Ovis aries Heterogeneous nuclear ribonucleoprotein D0 (JEQ12_017557) [A0A836AER1]

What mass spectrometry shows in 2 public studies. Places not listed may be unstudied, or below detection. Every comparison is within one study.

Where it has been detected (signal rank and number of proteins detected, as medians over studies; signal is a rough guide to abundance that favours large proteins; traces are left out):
liver  rank 760 of 4800 (1 study)

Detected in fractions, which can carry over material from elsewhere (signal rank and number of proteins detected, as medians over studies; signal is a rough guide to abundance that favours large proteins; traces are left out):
amniotic epithelial cells, microvesicle-depleted culture medium  rank 390 of 2100 (1 study)
amniotic epithelial cells, culture medium  rank 510 of 2400 (1 study)